# ZCCHC7, Zinc finger CCHC domain-containing protein 7 in Homo sapiens

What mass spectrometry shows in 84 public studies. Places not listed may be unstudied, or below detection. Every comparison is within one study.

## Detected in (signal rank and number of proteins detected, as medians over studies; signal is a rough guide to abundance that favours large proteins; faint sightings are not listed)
SW1463 cells	no. 1600 of 8600 (1 study)
AML cells	no. 3100 of 6600 (1 study)
SEM cells	no. 3600 of 8100 (1 study)
Flp-In T-REx 293 cells	no. 3900 of 8300 (1 study)
MEG-01 cells	no. 3900 of 7400 (1 study)
MDA-MB-468 cells	no. 4800 of 11000 (1 study)
RC-K8 cells	no. 4200 of 7800 (1 study)
induced pluripotent stem cells	no. 4200 of 7800 (3 studies, 4000 to 4500)
HCT116 cells	no. 4400 of 7800 (3 studies, 3600 to 5100)
Jurkat cells	no. 4400 of 7700 (3 studies, 3900 to 5800)
HEK293T cells	no. 3900 of 6000 (2 studies)
KM12SM cells	no. 4100 of 6700 (1 study)
MD55A3 cells	no. 4400 of 7700 (1 study)
OCI-Ly1 cells	no. 4500 of 7900 (1 study)
LS174T cells	no. 3900 of 6000 (1 study)
K562 cells	no. 4600 of 8200 (2 studies, 4400 to 4800)
1321N1 cells	no. 5400 of 11000 (1 study)
RKO cells	no. 4400 of 7000 (1 study)
HepG2 cells	no. 4400 of 6900 (2 studies, 3200 to 5600)
LS180 cells	no. 5600 of 11000 (1 study)
22Rv1 cells	no. 4700 of 7300 (1 study)
HEK293 cells	no. 5100 of 8500 (4 studies, 4700 to 5900)
T-REx-293 cells	no. 5300 of 8900 (1 study)
A549 cells (Homo sapiens with Influenza A virus)	no. 5300 of 8600 (1 study)
NALM-6 cells	no. 5100 of 8100 (1 study)
CD4+ T cells	no. 5000 of 7700 (1 study)
OV231 cells	no. 4800 of 7200 (1 study)
U2OS cells	no. 5100 of 7800 (2 studies, 4700 to 5400)
SW480 cells	no. 4800 of 6900 (1 study)
EBC-1 cells	no. 4900 of 7100 (1 study)
Merkel cell carcinoma xenograft tumor (Homo sapiens with Mus musculus)	no. 6000 of 11000 (1 study)
lymphoma cell lines	no. 5600 of 9100 (1 study)
embryoid bodies	no. 5000 of 7200 (1 study)
Huh7 cells	no. 6100 of 11000 (1 study)
JJN-3 cells	no. 5500 of 8400 (1 study)
PANC-1 cells	no. 5600 of 8600 (1 study)
MDA-MB-231 cells	no. 5600 of 8600 (2 studies, 5300 to 5900)
HT-1080 cells	no. 5500 of 8200 (1 study)
SK-MEL-28 cells	no. 6300 of 11000 (1 study)
BLM cells	no. 5300 of 7700 (1 study)
MEL202 R625G-DEG cells	no. 5500 of 7900 (1 study)
NCI-H929 cells	no. 5900 of 8500 (1 study)
SH-SY5Y cells	no. 6300 of 9500 (2 studies)
MCF7 cells	no. 6200 of 8900 (1 study)
iPSC-derived cardiomyocytes	no. 6900 of 11000 (1 study)
D283 Med cells	no. 6500 of 9600 (1 study)

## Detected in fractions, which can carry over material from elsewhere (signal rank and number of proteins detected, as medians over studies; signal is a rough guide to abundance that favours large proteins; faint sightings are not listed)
Huh7 cells, nucleus	no. 1100 of 4200 (1 study)
Jurkat cells, extracellular vesicles	no. 1300 of 4600 (1 study)

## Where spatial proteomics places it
nucleus	U2OS cells, NCI-H1568 cells, NCI-H1975 cells, NCI-H2009 cells, NCI-H727 cells, SGBS preadipocytes
nucleus, including nucleolus	HCC827 cells, NCI-H322 cells, U251 cells

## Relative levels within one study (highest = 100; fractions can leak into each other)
CAL-51 cells 100, HCC1143 cells 77, SUM149PT cells 65, HCC38 cells 63, down to HCC1419 cells 39
fractions of HEK293T cells: SEC61b-positive ER membrane vesicles 100, microsomes 47, whole 11

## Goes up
6 Gy irradiation (48 h) vs untreated, in PBRM1 knockout cells, in human 1BR3-hTERT immortalized fibroblasts: 1.8× (n=2)
riboflavin-deficient vs 1 µM riboflavin medium, 144 h, in human A375 melanoma cells: 1.7× (n=5)
EBV infection (2 days) vs uninfected, in primary B cells isolated from human peripheral blood and cultured: 1.4× (n=3)
EBV infection (4 days) vs uninfected, in primary B cells isolated from human peripheral blood and cultured: 1.5× (n=3)
SARS-CoV-2 infection (24 h) vs mock, in human Calu-3 cells: 1.3× (n=3)
narciclasine (24 h) vs DMSO, in human HMC3 microglial cells: 1.9× (n=3)
VZV infection (48 h) vs uninfected, in human SK-N-BE2 neuroblastoma cells: 1.5× (n=12)
SW620 vs SW480 cells, in human SW620 colorectal adenocarcinoma cells vs human SW480 colorectal adenocarcinoma cells: 1.4× (n=3)

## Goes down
embryoid bodies vs iPSCs, in embryoid bodies differentiated from human hi12 iPSCs vs human hi12 induced pluripotent stem cells: 1.4× (n=3)
polychromatophilic stage vs late basophilic stage, in FACS-sorted erythroid cells from in vitro differentiation of human CD34+ hematopoietic stem and progenitor cells: 1.6× (n=4)
chronic heat stress 39 °C for 4 days vs 37 °C, Hsp90β knockout, in human HEK293T cells: 1.7× (n=3)
induced hepatocytes vs iPSCs, both control, in induced hepatocytes differentiated from human iPSCs in culture vs human induced pluripotent stem cells: 5.3× (n=5)
day 1 vs day 0 of neuronal differentiation, in H9 human embryonic stem cells differentiating into induced neurons by NGN2 induction: 1.7× (n=2)
day 2 vs day 0 of neuronal differentiation, in H9 human embryonic stem cells differentiating into induced neurons by NGN2 induction: 1.8× (n=2)
day 4 vs day 0 of neuronal differentiation, in H9 human embryonic stem cells differentiating into induced neurons by NGN2 induction: 1.9× (n=2)
day 6 vs day 0 of neuronal differentiation, in H9 human embryonic stem cells differentiating into induced neurons by NGN2 induction: 2.7× (n=2); this study has 3 more such comparisons
day 14 of neuronal induction vs undifferentiated iPSCs, in human iPSC-derived cells carrying doxycycline-inducible NGN2, cultured feeder-free: 1.5× (n=3)
day 17 of differentiation vs day 0, in human induced pluripotent stem cells differentiated into keratinocytes in culture: 3.3× (n=5)
long-term estrogen deprivation vs parental regular medium, in human MCF7 breast cancer cells: 2.4× (n=3)
palbociclib (7 days) vs DMSO, in serum-containing medium, in human MDA-MB-231 breast cancer cells: 2.2× (n=2)
palbociclib (7 days) vs DMSO, serum-free medium for the last 24 h, in human MDA-MB-231 breast cancer cells: 1.9× (n=3)
5 uM brequinar (24 h) vs DMSO, in human PaTu-8988T pancreatic cancer cells: 1.6× (n=3)
day 3 vs day 0 of neuronal induction, 2D culture, in human ReNcell neural stem cells differentiated into neurons: 1.7× (n=2)
day 8 vs day 0 of neuronal induction, 2D culture, in human ReNcell neural stem cells differentiated into neurons: 1.5× (n=2)
day 18 vs day 0 of neuronal induction, 2D culture, in human ReNcell neural stem cells differentiated into neurons: 1.8× (n=2)

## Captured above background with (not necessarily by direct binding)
anti-IGF2BP3 pull-down vs control IgG, DMSO vehicle, in anti-IGF2BP3 or control IgG immunoprecipitates from human HCT116 cells: quantified only in IGF2BP3 DMSO (n=3)
anti-IGF2BP3 pull-down vs control IgG, tunicamycin, in anti-IGF2BP3 or control IgG immunoprecipitates from human HCT116 cells: quantified only in IGF2BP3 tunicamycin (n=3)
anti-IGF2BP3 pull-down with RNase wash vs control IgG, DMSO vehicle, in anti-IGF2BP3 or control IgG immunoprecipitates from human HCT116 cells: quantified only in IGF2BP3 DMSO RNase (n=3)
EYA4-APEX vs cytosolic APEX, in APEX proximity-labelling streptavidin pull-downs from human HEK293 cells expressing mu-opioid receptor: 9.4× (n=3)
organic solvent extraction followed by Ti4+-IMAC capture vs total cell lysate, in human 293T cells: quantified only in Ti4+-IMAC capture (n=3)
His6-Max pull-down vs His6-GFP control pull-down, in His6-tagged bait pull-downs on m-IMAC columns from human MCF-7 cell lysate: 3.9× (n=3, technical repeats)

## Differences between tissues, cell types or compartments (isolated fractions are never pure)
nucleus vs cytosol, resting cells, in Homo sapiens CD4+ T cells: 4.1× higher (n=3)
microsomes vs cell lysate, in human HEK293T cells expressing cleavable epitope-tagged SEC61b: 4.2× higher (n=3)
100,000 g pellet vs 10,000 g pellet, in extracellular vesicles from conditioned medium of human Jurkat cells: 2× higher (n=3)

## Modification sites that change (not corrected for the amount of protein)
K72 acetylation (Q8N3Z6): HDAC3 knockout with catalytically inactive HDAC3 vs wild type, in human HAP1 cells: 2.1× higher (n=3)
S142 phosphorylation (Q8N3Z6): 30 min anti-IgM stimulation vs unstimulated, both with DMSO solvent, in human BL-2 Burkitt lymphoma cells: 1.3× lower (n=2)
S482 phosphorylation (Q8N3Z6): Salmonella infection (30 min) vs uninfected, in human HCT116 cells: 2.6× lower (n=3)
S482 phosphorylation (Q8N3Z6): MRTX1257 (24 h) vs DMSO, in human MIA PaCa-2 pancreatic cancer cells: 1.9× lower (n=4)
S482 phosphorylation (Q8N3Z6): vvDD-IL2 vaccinia virus infection vs mock, in human PANC-1 pancreatic carcinoma cells: 1.4× lower (n=4)
S482 phosphorylation (Q8N3Z6): copanlisib (24 h) vs vehicle control (24 h), in human pancreatic ductal adenocarcinoma cells: 2× lower (n=3)
S482 phosphorylation (Q8N3Z6): USP7 inhibitor (4 h) vs untreated, in human retinal pigment epithelial cells: 1.5× lower (n=2)
S482 phosphorylation (Q8N3Z6): okadaic acid vs untreated, in human retinal pigment epithelial cells: 1.5× lower (n=3)
S482 phosphorylation (Q8N3Z6): DYRK1B-SFB overexpression (doxycycline, 36 h) vs DYRK1B control line, in human RPE1 epithelial cells: 1.9× lower (n=2)
S482 phosphorylation (Q8N3Z6): DYRK1A(WT)-SFB overexpression vs parental, in human RPE-1 retinal pigment epithelial cells: 2.5× lower (n=4)
S482 phosphorylation (Q8N3Z6): kinase-dead DYRK1A(K188R)-SFB vs wild-type DYRK1A-SFB overexpression, in human RPE-1 retinal pigment epithelial cells: 2.2× higher (n=4)
S482 phosphorylation (Q8N3Z6): 8 days vs 0 min of differentiation, in human pluripotent stem cells differentiating into cerebral organoids: 2.1× lower (n=4)
S64 and/or S65 phosphorylation (Q8N3Z6): vvDD-IL2 vaccinia virus infection vs mock, in human PANC-1 pancreatic carcinoma cells: 1.6× higher (n=4)
S65 phosphorylation (Q8N3Z6): 30 min anti-IgM stimulation vs unstimulated, both with DMSO solvent, in human BL-2 Burkitt lymphoma cells: 2.5× lower (n=2)
T226 phosphorylation (Q8N3Z6): 30 min anti-IgM stimulation vs unstimulated, both with DMSO solvent, in human BL-2 Burkitt lymphoma cells: 2.3× lower (n=2)
T226 phosphorylation (Q8N3Z6): vvDD-IL2 vaccinia virus infection vs mock, in human PANC-1 pancreatic carcinoma cells: 1.9× lower (n=4)